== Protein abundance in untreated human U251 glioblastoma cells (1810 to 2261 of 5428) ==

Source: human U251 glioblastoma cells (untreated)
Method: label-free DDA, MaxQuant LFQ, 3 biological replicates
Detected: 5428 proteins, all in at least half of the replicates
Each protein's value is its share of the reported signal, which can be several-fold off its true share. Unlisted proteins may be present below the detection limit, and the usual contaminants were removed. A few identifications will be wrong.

Gene	Accession	Protein	Share (ppm)
OCIAD1	Q9NX40	OCIA domain-containing protein 1	72
MRPS22	P82650	Small ribosomal subunit protein mS22	72
RPL36AL	Q969Q0	Ribosomal protein eL42-like	72
IMPDH1	P20839	Inosine-5'-monophosphate dehydrogenase 1	72
TRIO	O75962	Triple functional domain protein	72
AFDN	P55196	Afadin	71
SMAD3	P84022	Mothers against decapentaplegic homolog 3	71
TMX2	Q9Y320	Thioredoxin-related transmembrane protein 2	71
NDUFA5	Q16718	NADH dehydrogenase [ubiquinone] 1 alpha subcomplex subunit 5	71
NT5DC3	Q86UY8	5'-nucleotidase domain-containing protein 3	71
PPP6C	O00743	Serine/threonine-protein phosphatase 6 catalytic subunit	71
MDC1	Q14676	Mediator of DNA damage checkpoint protein 1	71
RRAGA/RRAGB	Q7L523	Ras-related GTP-binding protein A	71
ILVBL	A1L0T0	2-hydroxyacyl-CoA lyase 2	71
SNX18	Q96RF0	Sorting nexin-18	71
CDV3	Q9UKY7	Protein CDV3 homolog	71
SEC61B	P60468	Protein transport protein Sec61 subunit beta	71
VPS16	Q9H269	Vacuolar protein sorting-associated protein 16 homolog	71
NDUFA9	Q16795	NADH dehydrogenase [ubiquinone] 1 alpha subcomplex subunit 9, mitochondrial	70
SEH1L	Q96EE3	Nucleoporin SEH1	70
MET	P08581	Hepatocyte growth factor receptor	70
KATNAL2	Q8IYT4	Katanin p60 ATPase-containing subunit A-like 2	70
ATG3	Q9NT62	Ubiquitin-like-conjugating enzyme ATG3	70
ADRM1	Q16186	Proteasomal ubiquitin receptor ADRM1	70
HSPA4L	O95757	Heat shock 70 kDa protein 4L	70
LRBA	P50851	Lipopolysaccharide-responsive and beige-like anchor protein	70
PCDH20	Q8N6Y1	Protocadherin-20	70
TBL1XR1	Q9BZK7	F-box-like/WD repeat-containing protein TBL1XR1	70
HNRNPLL	Q8WVV9	Heterogeneous nuclear ribonucleoprotein L-like	70
MTCL2	O94964	Microtubule cross-linking factor 2	69
DDX23	Q9BUQ8	Probable ATP-dependent RNA helicase DDX23	69
NPEPL1	Q8NDH3	Probable aminopeptidase NPEPL1	69
TBCE	Q15813	Tubulin-specific chaperone E	69
PRPF3	O43395	U4/U6 small nuclear ribonucleoprotein Prp3	69
SART1	O43290	U4/U6.U5 tri-snRNP-associated protein 1	69
SH3GLB2	Q9NR46	Endophilin-B2	69
GNG5	P63218	Guanine nucleotide-binding protein G(I)/G(S)/G(O) subunit gamma-5	69
IVD	P26440	Isovaleryl-CoA dehydrogenase, mitochondrial	69
OSBPL9	Q96SU4	Oxysterol-binding protein-related protein 9	69
SF3B5	Q9BWJ5	Splicing factor 3B subunit 5	69
OVCA2	Q8WZ82	Esterase OVCA2	69
NAA50	Q9GZZ1	N-alpha-acetyltransferase 50	69
APPL1	Q9UKG1	DCC-interacting protein 13-alpha	69
FKBP9	O95302	Peptidyl-prolyl cis-trans isomerase FKBP9	69
ADD2	P35612	Beta-adducin	69
PI4KA	P42356	Phosphatidylinositol 4-kinase alpha	69
BROX	Q5VW32	BRO1 domain-containing protein BROX	69
TSNAX	Q99598	Translin-associated protein X	69
SYAP1	Q96A49	Synapse-associated protein 1	69
ARPC1B	O15143	Actin-related protein 2/3 complex subunit 1B	69
YES1	P07947	Tyrosine-protein kinase Yes	69
CIP2A	Q8TCG1	Protein CIP2A	68
PLCB3	Q01970	1-phosphatidylinositol 4,5-bisphosphate phosphodiesterase beta-3	68
WBP2	Q969T9	WW domain-binding protein 2	68
COPS7B	Q9H9Q2	COP9 signalosome complex subunit 7b	68
WDR18	Q9BV38	WD repeat-containing protein 18	68
FN3KRP	Q9HA64	Ketosamine-3-kinase	68
ILKAP	Q9H0C8	Integrin-linked kinase-associated serine/threonine phosphatase 2C	68
PABPN1	Q86U42	Polyadenylate-binding protein 2	68
CPSF7	Q8N684	Cleavage and polyadenylation specificity factor subunit 7	68
RHOG	P84095	Rho-related GTP-binding protein RhoG	68
RARS2	Q5T160	Probable arginine--tRNA ligase, mitochondrial	68
SYNJ2	O15056	Synaptojanin-2	68
SH3BP4	Q9P0V3	SH3 domain-binding protein 4	68
LAMC1	P11047	Laminin subunit gamma-1	68
ECI1	P42126	Enoyl-CoA delta isomerase 1, mitochondrial	68
NUP210	Q8TEM1	Nuclear pore membrane glycoprotein 210	68
TRADD	Q15628	Tumor necrosis factor receptor type 1-associated DEATH domain protein	68
SART3	Q15020	Spliceosome associated factor 3, U4/U6 recycling protein	68
XPOT	O43592	Exportin-T	67
SVIL	O95425	Supervillin	67
GNL1	P36915	Guanine nucleotide-binding protein-like 1	67
SNX7	Q9UNH6	Sorting nexin-7	67
PLP2	Q04941	Proteolipid protein 2	67
SPR	P35270	Sepiapterin reductase	67
DPP9	Q86TI2	Dipeptidyl peptidase 9	67
GOPC	Q9HD26	Golgi-associated PDZ and coiled-coil motif-containing protein	67
DDRGK1	Q96HY6	DDRGK domain-containing protein 1	67
DFFA	O00273	DNA fragmentation factor subunit alpha	67
LIN7C/LIN7A	Q9NUP9	Protein lin-7 homolog C	67
AMPD2	Q01433	AMP deaminase 2	67
IRF2BPL	Q9H1B7	Probable E3 ubiquitin-protein ligase IRF2BPL	67
CASK	O14936	Peripheral plasma membrane protein CASK	67
PI4K2A	Q9BTU6	Phosphatidylinositol 4-kinase type 2-alpha	66
NUDCD2	Q8WVJ2	NudC domain-containing protein 2	66
RTCA	O00442	RNA 3'-terminal phosphate cyclase	66
ATP5PF	P18859	ATP synthase peripheral stalk subunit F6, mitochondrial	66
SMARCA4	P51532	SWI/SNF-related matrix-associated actin-dependent regulator of chromatin subfamily A member 4	66
MYG1	Q9HB07	MYG1 exonuclease	66
UBQLN2	Q9UHD9	Ubiquilin-2	66
CYB5A	P00167	Cytochrome b5	66
TUBGCP2	Q9BSJ2	Gamma-tubulin complex component 2	66
BCCIP	Q9P287	BRCA2 and CDKN1A-interacting protein	66
MRPS27	Q92552	Small ribosomal subunit protein mS27	66
BPNT2	Q9NX62	Golgi-resident adenosine 3',5'-bisphosphate 3'-phosphatase	65
GTPBP4	Q9BZE4	GTP-binding protein 4	65
TBC1D5	Q92609	TBC1 domain family member 5	65
ACOT9	Q9Y305	Acyl-coenzyme A thioesterase 9, mitochondrial	65
OGFOD1	Q8N543	Prolyl 3-hydroxylase OGFOD1	65
ITGB3	P05106	Integrin beta-3	65
STAMBP	O95630	STAM-binding protein	65
NDRG3	Q9UGV2	Protein NDRG3	65
UCHL3	P15374	Ubiquitin carboxyl-terminal hydrolase isozyme L3	65
RPRD1B	Q9NQG5	Regulation of nuclear pre-mRNA domain-containing protein 1B	65
LUC7L3	O95232	Luc7-like protein 3	65
MAPKAPK2	P49137	MAP kinase-activated protein kinase 2	65
PMVK	Q15126	Phosphomevalonate kinase	65
COX7A2	P14406	Cytochrome c oxidase subunit 7A2, mitochondrial	65
MBOAT7	Q96N66	Membrane-bound acylglycerophosphatidylinositol O-acyltransferase MBOAT7	65
CLGN	O14967	Calmegin	65
SNX4	O95219	Sorting nexin-4	65
SNX6	Q9UNH7	Sorting nexin-6	64
ECE1	P42892	Endothelin-converting enzyme 1	64
HTT	P42858	Huntingtin	64
SDHB	P21912	Succinate dehydrogenase [ubiquinone] iron-sulfur subunit, mitochondrial	64
TMEM43	Q9BTV4	Transmembrane protein 43	64
ERGIC1	Q969X5	Endoplasmic reticulum-Golgi intermediate compartment protein 1	64
CC2D1A	Q6P1N0	Coiled-coil and C2 domain-containing protein 1A	64
NOP2	P46087	28S rRNA (cytosine(4447)-C(5))-methyltransferase	64
UFM1	P61960	Ubiquitin-fold modifier 1	64
MAPRE2	Q15555	Microtubule-associated protein RP/EB family member 2	64
EEFSEC	P57772	Selenocysteine-specific elongation factor	64
TBL3	Q12788	Transducin beta-like protein 3	64
NUDCD3	Q8IVD9	NudC domain-containing protein 3	64
ITGB8	P26012	Integrin beta-8	64
CZIB	Q9NWV4	CXXC motif containing zinc binding protein	64
NDUFA4	O00483	Cytochrome c oxidase subunit NDUFA4	64
H3BN98	H3BN98	40S ribosomal protein S15a	64
PYCR2	Q96C36	Pyrroline-5-carboxylate reductase 2	64
CTBP2	P56545	C-terminal-binding protein 2	63
FAM98B	Q52LJ0	Protein FAM98B	63
STRN	O43815	Striatin	63
LAMTOR5	O43504	Ragulator complex protein LAMTOR5	63
SYNE2	Q8WXH0	Nesprin-2	63
WDR43	Q15061	WD repeat-containing protein 43	63
DNAAF5	Q86Y56	Dynein axonemal assembly factor 5	63
EPS15L1	Q9UBC2	Epidermal growth factor receptor substrate 15-like 1	63
SRSF9	Q13242	Serine/arginine-rich splicing factor 9	63
MYCBP2	O75592	E3 ubiquitin-protein ligase MYCBP2	63
MALT1	Q9UDY8	Mucosa-associated lymphoid tissue lymphoma translocation protein 1	63
VSNL1	P62760	Visinin-like protein 1	63
NCAM1	P13591	Neural cell adhesion molecule 1	63
PALS2	Q9NZW5	Protein PALS2	63
RAPH1	C9K0J5	Ras association (RalGDS/AF-6) and pleckstrin homology domains 1	63
TRMT10C	Q7L0Y3	tRNA methyltransferase 10 homolog C	63
RAB18	Q9NP72	Ras-related protein Rab-18	63
FAM177A1	Q8N128	Protein FAM177A1	63
ANLN	Q9NQW6	Anillin	62
ITM2B	Q9Y287	Integral membrane protein 2B	62
ATP6V1D	Q9Y5K8	V-type proton ATPase subunit D	62
CAB39	Q9Y376	Calcium-binding protein 39	62
MOB1A	Q9H8S9	MOB kinase activator 1A	62
HAGH	Q16775	Hydroxyacylglutathione hydrolase, mitochondrial	62
LNPEP	Q9UIQ6	Leucyl-cystinyl aminopeptidase	62
CD276	Q5ZPR3	CD276 antigen	62
AASDHPPT	Q9NRN7	L-aminoadipate-semialdehyde dehydrogenase-phosphopantetheinyl transferase	62
LSM8	O95777	U6 snRNA-associated Sm-like protein LSm8	62
PDCD6	O75340	Programmed cell death protein 6	62
RSL1D1	O76021	Ribosomal L1 domain-containing protein 1	62
KANSL1	Q7Z3B3	KAT8 regulatory NSL complex subunit 1	62
CRYBG1	Q9Y4K1	Beta/gamma crystallin domain-containing protein 1	62
PLBD2	Q8NHP8	Putative phospholipase B-like 2	62
LEMD2	Q8NC56	LEM domain-containing protein 2	62
EIF2B2	P49770	Translation initiation factor eIF2B subunit beta	62
MEMO1	Q9Y316	Protein MEMO1	62
CSTF1	Q05048	Cleavage stimulation factor subunit 1	61
PTK2	Q05397	Focal adhesion kinase 1	61
DARS2	Q6PI48	Aspartate--tRNA ligase, mitochondrial	61
DCK	P27707	Deoxycytidine kinase	61
HGH1	Q9BTY7	Protein HGH1 homolog	61
ATP2C1	P98194	Calcium-transporting ATPase type 2C member 1	61
RANBP3	Q9H6Z4	Ran-binding protein 3	61
RAB13	P51153	Ras-related protein Rab-13	61
EIF2B3	Q9NR50	Translation initiation factor eIF2B subunit gamma	61
TOMM22	Q9NS69	Mitochondrial import receptor subunit TOM22 homolog	61
DOCK1	Q14185	Dedicator of cytokinesis protein 1	61
RAE1	P78406	mRNA export factor RAE1	61
SYNE1	Q8NF91	Nesprin-1	61
PDCD11	Q14690	Protein RRP5 homolog	61
SUCLA2	Q9P2R7	Succinate--CoA ligase [ADP-forming] subunit beta, mitochondrial	61
ARL2BP	Q9Y2Y0	ADP-ribosylation factor-like protein 2-binding protein	61
MRPS7	Q9Y2R9	Small ribosomal subunit protein uS7m	61
BOP1	Q14137	Ribosome biogenesis protein BOP1	61
GMFB	P60983	Glia maturation factor beta	61
TMED2	Q15363	Transmembrane emp24 domain-containing protein 2	61
PES1	O00541	Pescadillo homolog	60
RRP12	Q5JTH9	RRP12-like protein	60
VAMP3	Q15836	Vesicle-associated membrane protein 3	60
CLASP1	Q7Z460	CLIP-associating protein 1	60
NAPG	Q99747	Gamma-soluble NSF attachment protein	60
RBM8A	Q9Y5S9	RNA-binding protein 8A	60
UAP1L1	Q3KQV9	UDP-N-acetylhexosamine pyrophosphorylase-like protein 1	60
MAN2A1	Q16706	Alpha-mannosidase 2	60
ITGA6	P23229	Integrin alpha-6	60
NUP43	Q8NFH3	Nucleoporin Nup43	60
MOV10	Q9HCE1	Helicase MOV-10	60
TRIM47	Q96LD4	E3 ubiquitin-protein ligase TRIM47	60
PALM2AKAP2	Q9Y2D5	PALM2-AKAP2 fusion protein	60
SLTM	Q9NWH9	SAFB-like transcription modulator	60
PIP4K2C	Q8TBX8	Phosphatidylinositol 5-phosphate 4-kinase type-2 gamma	60
STAG2	Q8N3U4	Cohesin subunit SA-2	60
LLGL1	Q15334	Lethal(2) giant larvae protein homolog 1	60
RIC8A	Q9NPQ8	Chaperone Ric-8A	59
CDK11B	P21127	Cyclin-dependent kinase 11B	59
ASL	P04424	Argininosuccinate lyase	59
EIF2B1	Q14232	Translation initiation factor eIF2B subunit alpha	59
DNASE2	O00115	Deoxyribonuclease-2-alpha	59
CEP170	Q5SW79	Centrosomal protein of 170 kDa	59
NDUFS6	O75380	NADH dehydrogenase [ubiquinone] iron-sulfur protein 6, mitochondrial	59
SDC1	P18827	Syndecan-1	59
LIMS1	P48059	LIM and senescent cell antigen-like-containing domain protein 1	59
NFIC	P08651	Nuclear factor 1 C-type	59
UFC1	Q9Y3C8	Ubiquitin-fold modifier-conjugating enzyme 1	59
PVR	P15151	Poliovirus receptor	59
GNA13	Q14344	Guanine nucleotide-binding protein subunit alpha-13	59
SNRPC	P09234	U1 small nuclear ribonucleoprotein C	59
TBRG4	Q969Z0	FAST kinase domain-containing protein 4	58
HINT2	Q9BX68	Adenosine 5'-monophosphoramidase HINT2	58
ARIH1	Q9Y4X5	E3 ubiquitin-protein ligase ARIH1	58
PRKCA	P17252	Protein kinase C alpha type	58
SEC24D	O94855	Protein transport protein Sec24D	58
NRBP1	Q9UHY1	Nuclear receptor-binding protein	58
IGBP1	P78318	Immunoglobulin-binding protein 1	58
MRPL19	P49406	Large ribosomal subunit protein bL19m	58
NDUFB9	Q9Y6M9	NADH dehydrogenase [ubiquinone] 1 beta subcomplex subunit 9	58
VPS45	Q9NRW7	Vacuolar protein sorting-associated protein 45	58
NCSTN	Q92542	Nicastrin	58
GYG1	P46976	Glycogenin-1	58
NRP1	O14786	Neuropilin-1	58
RNMT	O43148	mRNA cap guanine-N(7) methyltransferase	58
TNPO2	O14787	Transportin-2	58
EPHB2	P29323	Ephrin type-B receptor 2	58
FKBP5	Q13451	Peptidyl-prolyl cis-trans isomerase FKBP5	58
HEBP2	Q9Y5Z4	Heme-binding protein 2	58
SNX9	Q9Y5X1	Sorting nexin-9	58
RABEP1	Q15276	Rab GTPase-binding effector protein 1	58
DIABLO	Q9NR28	Diablo IAP-binding mitochondrial protein	57
PSME4	Q14997	Proteasome activator complex subunit 4	57
NCOA7	Q8NI08	Nuclear receptor coactivator 7	57
CISD3	P0C7P0	CDGSH iron-sulfur domain-containing protein 3, mitochondrial	57
RAB3GAP1	Q15042	Rab3 GTPase-activating protein catalytic subunit	57
IFT25	Q9Y547	Intraflagellar transport protein 25 homolog	57
COL1A2	P08123	Collagen alpha-2(I) chain	57
HSPB8	Q9UJY1	Heat shock protein beta-8	57
COL11A1	P12107	Collagen alpha-1(XI) chain	57
H1-10	Q92522	Histone H1.10	57
DCLK1	O15075	Serine/threonine-protein kinase DCLK1	57
IST1	P53990	IST1 homolog	57
ELOVL5	Q9NYP7	Very long chain fatty acid elongase 5	57
NUP188	Q5SRE5	Nucleoporin NUP188	57
PIK3R4	Q99570	Phosphoinositide 3-kinase regulatory subunit 4	57
YBX3	P16989	Y-box-binding protein 3	57
LAMTOR3	Q9UHA4	Ragulator complex protein LAMTOR3	57
ADPRS	Q9NX46	ADP-ribosylhydrolase ARH3	57
SPCS2	Q15005	Signal peptidase complex subunit 2	56
ACADSB	P45954	Short/branched chain specific acyl-CoA dehydrogenase, mitochondrial	56
SNRPB2	P08579	U2 small nuclear ribonucleoprotein B''	56
CUL5	Q93034	Cullin-5	56
ARF6	P62330	ADP-ribosylation factor 6	56
ZNF638	Q14966	Zinc finger protein 638	56
PRKAA1	Q13131	5'-AMP-activated protein kinase catalytic subunit alpha-1	56
DIS3	Q9Y2L1	Exosome complex exonuclease RRP44	56
DOHH	Q9BU89	Deoxyhypusine hydroxylase	56
C11orf68	Q9H3H3	UPF0696 protein C11orf68	56
BCKDHA	P12694	2-oxoisovalerate dehydrogenase subunit alpha, mitochondrial	56
RHOT1	Q8IXI2	Mitochondrial Rho GTPase 1	56
EIF2B4	Q9UI10	Translation initiation factor eIF2B subunit delta	56
ARHGEF2	Q92974	Rho guanine nucleotide exchange factor 2	56
COX6A1	P12074	Cytochrome c oxidase subunit 6A1, mitochondrial	56
PPP1R18	Q6NYC8	Phostensin	56
REXO2	Q9Y3B8	Oligoribonuclease, mitochondrial	56
ADISSP	Q9GZN8	Adipose-secreted signaling protein	56
ABI1	Q8IZP0	Abl interactor 1	56
CHP1	Q99653	Calcineurin B homologous protein 1	56
LANCL1	O43813	Glutathione S-transferase LANCL1	56
YLPM1	P49750	YLP motif-containing protein 1	56
GMPPA	Q96IJ6	Mannose-1-phosphate guanylyltransferase regulatory subunit alpha	56
CPSF3	Q9UKF6	Cleavage and polyadenylation specificity factor subunit 3	56
WDR82	Q6UXN9	WD repeat-containing protein 82	56
CDC42BPB	Q9Y5S2	Serine/threonine-protein kinase MRCK beta	55
LAS1L	Q9Y4W2	Ribosomal biogenesis protein LAS1L	55
POLR2C	P19387	DNA-directed RNA polymerase II subunit RPB3	55
UBA52	P62987	Ubiquitin-ribosomal protein eL40 fusion protein	55
NEDD4	P46934	E3 ubiquitin-protein ligase NEDD4	55
BRD4	O60885	Bromodomain-containing protein 4	55
DCTPP1	Q9H773	dCTP pyrophosphatase 1	55
HMBS	P08397	Porphobilinogen deaminase	55
NDUFV2	P19404	NADH dehydrogenase [ubiquinone] flavoprotein 2, mitochondrial	55
IQGAP3	Q86VI3	Ras GTPase-activating-like protein IQGAP3	55
MRPL4	Q9BYD3	Large ribosomal subunit protein uL4m	55
PFDN4	Q9NQP4	Prefoldin subunit 4	55
RBM10	P98175	RNA-binding protein 10	55
ZNRD2	O60232	Protein ZNRD2	55
TK1	P04183	Thymidine kinase, cytosolic	55
FXR2	P51116	RNA-binding protein FXR2	55
OTUD6B	Q8N6M0	Deubiquitinase OTUD6B	55
HEXIM1	O94992	Protein HEXIM1	55
CCDC50	Q8IVM0	Coiled-coil domain-containing protein 50	55
WASHC4	Q2M389	WASH complex subunit 4	54
BTAF1	O14981	TATA-binding protein-associated factor 172	54
PTGES2	Q9H7Z7	Prostaglandin E synthase 2	54
CERS2	Q96G23	Ceramide synthase 2	54
ATP11C	Q8NB49	Phospholipid-transporting ATPase IG	54
ACOX3	O15254	Peroxisomal acyl-coenzyme A oxidase 3	54
SLC12A4	Q9UP95	Solute carrier family 12 member 4	54
COX20	Q5RI15	Cytochrome c oxidase assembly protein COX20, mitochondrial	54
RTF1	Q92541	RNA polymerase-associated protein RTF1 homolog	54
PEX19/DCAF8	P40855	Peroxisomal biogenesis factor 19	54
ATP5ME	P56385	ATP synthase F(0) complex subunit e, mitochondrial	54
VPS18	Q9P253	Vacuolar protein sorting-associated protein 18 homolog	54
DNAJC3	Q13217	DnaJ homolog subfamily C member 3	54
BAX	Q07812	Apoptosis regulator BAX	54
PGRMC2	O15173	Membrane-associated progesterone receptor component 2	54
ZZEF1	O43149	Zinc finger ZZ-type and EF-hand domain-containing protein 1	54
LIPA	P38571	Lysosomal acid lipase/cholesteryl ester hydrolase	54
PIGT	Q969N2	GPI-anchor transamidase component PIGT	54
BICD2	Q8TD16	Protein bicaudal D homolog 2	54
HSPA14	Q0VDF9	Heat shock 70 kDa protein 14	54
CPSF1	Q10570	Cleavage and polyadenylation specificity factor subunit 1	54
TSR1	Q2NL82	Pre-rRNA-processing protein TSR1 homolog	54
PDXDC1	Q6P996	Pyridoxal-dependent decarboxylase domain-containing protein 1	54
ATAD1	Q8NBU5	Outer mitochondrial transmembrane helix translocase	54
ITGB5	P18084	Integrin beta-5	54
MYCBP	Q99417	c-Myc-binding protein	53
CERT1	Q9Y5P4	Ceramide transfer protein	53
PGP	A6NDG6	Glycerol-3-phosphate phosphatase	53
GALNT7	Q86SF2	N-acetylgalactosaminyltransferase 7	53
PARP9	Q8IXQ6	Protein mono-ADP-ribosyltransferase PARP9	53
CHERP	Q8IWX8	Calcium homeostasis endoplasmic reticulum protein	53
CFAP20	Q9Y6A4	Cilia- and flagella-associated protein 20	53
VMP1	Q96GC9	Vacuole membrane protein 1	53
MICA	Q29983	MHC class I polypeptide-related sequence A	53
HIBADH	P31937	3-hydroxyisobutyrate dehydrogenase, mitochondrial	53
ZRANB2	O95218	Zinc finger Ran-binding domain-containing protein 2	53
FKBP15	Q5T1M5	FK506-binding protein 15	53
RNF20	Q5VTR2	E3 ubiquitin-protein ligase BRE1A	53
RAI1	Q7Z5J4	Retinoic acid-induced protein 1	53
LPCAT1	Q8NF37	Lysophosphatidylcholine acyltransferase 1	53
PPP1R9B	Q96SB3	Neurabin-2	53
OSBPL10	Q9BXB5	Oxysterol-binding protein-related protein 10	53
PMM2	O15305	Phosphomannomutase 2	53
GPM6B	Q13491	Neuronal membrane glycoprotein M6-b	52
CHMP1B	Q7LBR1	Charged multivesicular body protein 1b	52
BRCC3	P46736	Lys-63-specific deubiquitinase BRCC36	52
NPM3	O75607	Nucleoplasmin-3	52
DRG2	P55039	Developmentally-regulated GTP-binding protein 2	52
ABHD12	Q8N2K0	Lysophosphatidylserine lipase ABHD12	52
ZWINT	O95229	Outer kinetochore KNL1 complex subunit ZWINT	52
NDUFAB1	O14561	Acyl carrier protein, mitochondrial	52
UBE4A	Q14139	Ubiquitin conjugation factor E4 A	52
SPART	Q8N0X7	Spartin	52
PTRH2	Q9Y3E5	Peptidyl-tRNA hydrolase 2, mitochondrial	52
RPAP3	Q9H6T3	RNA polymerase II-associated protein 3	52
PPIL1	Q9Y3C6	Peptidyl-prolyl cis-trans isomerase-like 1	52
WASHC2A	Q641Q2	WASH complex subunit 2A	52
GGCT	O75223	Gamma-glutamylcyclotransferase	52
FIS1	Q9Y3D6	Mitochondrial fission 1 protein	52
ENSA	O43768	Alpha-endosulfine	52
MICAL3	Q7RTP6	[F-actin]-monooxygenase MICAL3	52
AACS	Q86V21	Acetoacetyl-CoA synthetase	52
PPP1R8	Q12972	Nuclear inhibitor of protein phosphatase 1	52
WDR5	P61964	WD repeat-containing protein 5	52
STX12	Q86Y82	Syntaxin-12	52
FAM91A1	Q658Y4	Protein FAM91A1	51
IPO11	Q9UI26	Importin-11	51
DKK1	O94907	Dickkopf-related protein 1	51
DCTN4	Q9UJW0	Dynactin subunit 4	51
SRSF5	Q13243	Serine/arginine-rich splicing factor 5	51
APOL2	Q9BQE5	Apolipoprotein L2	51
AP2S1	P53680	AP-2 complex subunit sigma	51
DNAJC2	Q99543	DnaJ homolog subfamily C member 2	51
SH3KBP1	Q96B97	SH3 domain-containing kinase-binding protein 1	51
SCPEP1	Q9HB40	Retinoid-inducible serine carboxypeptidase	51
KIF23	Q02241	Kinesin-like protein KIF23	51
UQCR10	Q9UDW1	Cytochrome b-c1 complex subunit 9	51
PTCD1	O75127	Pentatricopeptide repeat-containing protein 1, mitochondrial	51
USP24	Q9UPU5	Ubiquitin carboxyl-terminal hydrolase 24	51
PTCD3	Q96EY7	Small ribosomal subunit protein mS39	51
IDI1	Q13907	Isopentenyl-diphosphate Delta-isomerase 1	51
ARMC6	Q6NXE6	Armadillo repeat-containing protein 6	51
MRPL3	P09001	Large ribosomal subunit protein uL3m	51
NUDT1	P36639	Oxidized purine nucleoside triphosphate hydrolase	51
AHCTF1	Q8WYP5	Protein ELYS	51
ERC1	Q8IUD2	ELKS/Rab6-interacting/CAST family member 1	51
RFC3	P40938	Replication factor C subunit 3	51
AP1S2	P56377	AP-1 complex subunit sigma-2	51
CCN2	P29279	CCN family member 2	50
EXOSC6	Q5RKV6	Exosome complex component MTR3	50
SCAMP1	O15126	Secretory carrier-associated membrane protein 1	50
ACTR10	Q9NZ32	Actin-related protein 10	50
IGSF3	O75054	Immunoglobulin superfamily member 3	50
MFF	Q9GZY8	Mitochondrial fission factor	50
TRIM16	O95361	Tripartite motif-containing protein 16	50
CDK12	Q9NYV4	Cyclin-dependent kinase 12	50
SNW1	Q13573	SNW domain-containing protein 1	50
DHX29	Q7Z478	ATP-dependent RNA helicase DHX29	50
GIGYF2	Q6Y7W6	GRB10-interacting GYF protein 2	50
POLD1	P28340	DNA polymerase delta catalytic subunit	50
NUB1	Q9Y5A7	NEDD8 ultimate buster 1	50
PRKRA	O75569	Interferon-inducible double-stranded RNA-dependent protein kinase activator A	50
FERMT2	Q96AC1	Fermitin family homolog 2	50
CPSF2	Q9P2I0	Cleavage and polyadenylation specificity factor subunit 2	50
ZNF326	Q5BKZ1	DBIRD complex subunit ZNF326	50
WDR3	Q9UNX4	WD repeat-containing protein 3	50
KDM1A	O60341	Lysine-specific histone demethylase 1A	50
TMEM109	Q9BVC6	Voltage-gated monoatomic cation channel TMEM109	49
TRMT6	Q9UJA5	tRNA (adenine(58)-N(1))-methyltransferase non-catalytic subunit TRM6	49
HOOK3	Q86VS8	Protein Hook homolog 3	49
PPIF	P30405	Peptidyl-prolyl cis-trans isomerase F, mitochondrial	49
NLN	Q9BYT8	Neurolysin, mitochondrial	49
H1-2	P16403	Histone H1.2	49
MRPL39	Q9NYK5	Large ribosomal subunit protein mL39	49
PSMG2	Q969U7	Proteasome assembly chaperone 2	49
ATP2B1	P20020	Plasma membrane calcium-transporting ATPase 1	49
PPIL4	Q8WUA2	Peptidyl-prolyl cis-trans isomerase-like 4	49
LSM2	Q9Y333	U6 snRNA-associated Sm-like protein LSm2	49
LIG3	P49916	DNA ligase 3	49
PELO	Q9BRX2	Protein pelota homolog	49
MRPS23	Q9Y3D9	Small ribosomal subunit protein mS23	49
TAPBP	O15533	Tapasin	49
ABCC3	O15438	ATP-binding cassette sub-family C member 3	49
FKBP2	P26885	Peptidyl-prolyl cis-trans isomerase FKBP2	49
DTX3L	Q8TDB6	E3 ubiquitin-protein ligase DTX3L	49
WDR36	Q8NI36	WD repeat-containing protein 36	49
OSBPL3	Q9H4L5	Oxysterol-binding protein-related protein 3	49
SIRPA/SIRPB1	P78324	Tyrosine-protein phosphatase non-receptor type substrate 1	49
ARL1	P40616	ADP-ribosylation factor-like protein 1	49
APLP2	Q06481	Amyloid beta precursor like protein 2	49
INPPL1	O15357	Phosphatidylinositol 3,4,5-trisphosphate 5-phosphatase 2	49
GSTM4	Q03013	Glutathione S-transferase Mu 4	48
EGLN1	Q9GZT9	Egl nine homolog 1	48
DYNC2H1	Q8NCM8	Cytoplasmic dynein 2 heavy chain 1	48
GBP1	P32455	Guanylate-binding protein 1	48
GPX4	P36969	Phospholipid hydroperoxide glutathione peroxidase GPX4	48
WDR77	Q9BQA1	Methylosome protein WDR77	48
MIA3	Q5JRA6	Transport and Golgi organization protein 1 homolog	48
TOM1L2	Q6ZVM7	TOM1-like protein 2	48
IKBKG	Q9Y6K9	NF-kappa-B essential modulator	48
MRPS30	Q9NP92	Large ribosomal subunit protein mL65	48
EPS8	Q12929	Epidermal growth factor receptor kinase substrate 8	48
HSBP1	O75506	Heat shock factor-binding protein 1	48
MAP1S	Q66K74	Microtubule-associated protein 1S	48
GEMIN4	P57678	Gem-associated protein 4	48
MRPL45	Q9BRJ2	Large ribosomal subunit protein mL45	48
CCDC9	A0A2R8Y4Z8	Coiled-coil domain containing 9	48
FOCAD	Q5VW36	Focadhesin	48
IGFBP2	P18065	Insulin-like growth factor-binding protein 2	48
AGO2	Q9UKV8	Protein argonaute-2	48
COL6A2	P12110	Collagen alpha-2(VI) chain	48
CLASP2	O75122	CLIP-associating protein 2	48
GBP5	Q96PP8	Guanylate-binding protein 5	48
CROCC	Q5TZA2	Rootletin	48